# Arabidopsis thaliana At1g79010 – NADH dehydrogenase [ubiquinone] iron-sulfur protein 8-A, mitochondrial

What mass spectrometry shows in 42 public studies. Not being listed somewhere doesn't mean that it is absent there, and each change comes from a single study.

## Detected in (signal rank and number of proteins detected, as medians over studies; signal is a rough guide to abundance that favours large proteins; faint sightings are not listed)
• root; no. 990 of 6600 (5 studies, 670 to 2900)
• mature pollen; no. 820 of 3700 (1 study)
• seed; no. 1300 of 7800 (1 study)
• rosette; no. 990 of 3600 (2 studies, 940 to 1000)
• cultured cells; no. 1300 of 5100 (2 studies)
• seedling; no. 1400 of 4700 (9 studies, middle half 1100 to 1800)
• leaf epidermis; no. 1400 of 3700 (1 study)
• embryo; no. 1100 of 1900 (1 study)
• leaf; no. 1400 of 3000 (7 studies, 1000 to 2000)
• shoot; no. 1800 of 4400 (5 studies, 1100 to 2200)
• whole plant; no. 2100 of 4600 (4 studies, 1500 to 2500)

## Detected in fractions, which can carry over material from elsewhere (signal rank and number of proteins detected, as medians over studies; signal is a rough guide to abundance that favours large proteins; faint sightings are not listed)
• root, plasma membrane; no. 210 of 4800 (1 study)
• pollen, mitochondria; no. 100 of 880 (1 study)
• hypocotyl, membranes; no. 270 of 910 (1 study)
• leaf, membranes; no. 600 of 2600 (1 study)
• leaf, thylakoid membranes; no. 610 of 2000 (1 study)
• inflorescence, nuclei-enriched extract; no. 790 of 3200 (1 study)
• chloroplasts; no. 960 of 3700 (1 study)

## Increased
• pNHP1 line vs wild type — leaves of 28-day-old Arabidopsis thaliana plants — 1.6× (n=3)
• pNHP2 line vs wild type — leaves of 28-day-old Arabidopsis thaliana plants — 1.5× (n=3)
• lincomycin vs untreated, in Col-0 — 6-day-old Arabidopsis thaliana Col-0 seedlings — 1.8× (n=3)

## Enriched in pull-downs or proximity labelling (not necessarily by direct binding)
• IMTACT affinity-purified vs crude mitochondrial fraction, flower buds — mitochondria from flower buds of Arabidopsis thaliana expressing the IMTACT construct — 1.8× (n=4)
• MTF BirA mitochondrial pull-down vs wild-type control pull-down — streptavidin pull-downs of mitochondria from Arabidopsis thaliana root cell cultures — 2.3× (n=3)